# Sus scrofa Centrosomal protein 170B (CEP170B)

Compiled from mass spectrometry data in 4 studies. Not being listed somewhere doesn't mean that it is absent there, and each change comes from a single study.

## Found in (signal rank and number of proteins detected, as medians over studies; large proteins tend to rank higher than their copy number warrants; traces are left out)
- caudate nucleus — #970 of 5100 (1 study)
- cerebral cortex — #1200 of 4600 (1 study)
- pancreatic ductal organoids — #2700 of 8300 (1 study)
- pancreas — #4200 of 6900 (1 study)
- anterior pituitary cells — #4200 of 6400 (1 study)